**mnl (Monalysin) in Pseudomonas entomophila [Q1I8U1]**

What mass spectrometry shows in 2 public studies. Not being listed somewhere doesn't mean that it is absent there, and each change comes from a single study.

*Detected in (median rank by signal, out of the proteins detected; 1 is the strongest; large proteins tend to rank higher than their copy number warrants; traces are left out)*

cultured cells: no. 120 of 3200 (1 study)
gut (Drosophila melanogaster with Pseudomonas entomophila): no. 330 of 4900 (1 study)

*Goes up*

dissected guts of adult female Drosophila melanogaster; P. entomophila infection (16 h) vs uninfected: quantified only in female 16 h infected (n=5)